# Kif2c Kinesin-like protein, Rattus norvegicus

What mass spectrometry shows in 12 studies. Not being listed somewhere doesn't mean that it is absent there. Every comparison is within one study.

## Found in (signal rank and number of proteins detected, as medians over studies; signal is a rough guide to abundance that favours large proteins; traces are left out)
* INS-1E cells	rank 1300 of 10000 (1 study)
* heart primordium	rank 1300 of 7200 (1 study)
* primitive heart tube	rank 1600 of 7100 (1 study)
* astrocytes	rank 1700 of 3700 (1 study)
* testis	rank 1700 of 3000 (4 studies, 1400 to 2200)
* thymus	rank 2000 of 3800 (1 study)
* INS-1 832/13 cells	rank 1900 of 3200 (1 study)
* INS-1 cells	rank 2400 of 5000 (1 study)

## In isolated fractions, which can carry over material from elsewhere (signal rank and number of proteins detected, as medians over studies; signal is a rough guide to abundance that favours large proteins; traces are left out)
* spermatids, manchette	rank 61 of 1700 (1 study)
* kidney, mitochondria	rank 61 of 810 (1 study)
* INS-1E cells, membranes	rank 660 of 9300 (1 study)
* INS-1E cells, nucleus	rank 1800 of 9300 (1 study)

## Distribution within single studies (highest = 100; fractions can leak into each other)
* fractions of INS-1E cells: membranes 100, whole 45, nucleus 38, cytoplasm 20

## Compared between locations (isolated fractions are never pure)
* cytoplasm vs total lysate — Rattus norvegicus INS-1E cells — 2.6x lower (n=3)
* membrane fraction vs total lysate — Rattus norvegicus INS-1E cells — 1.8x higher (n=3)
* testis vs kidney — Rattus norvegicus — quantified only in testis (n=4)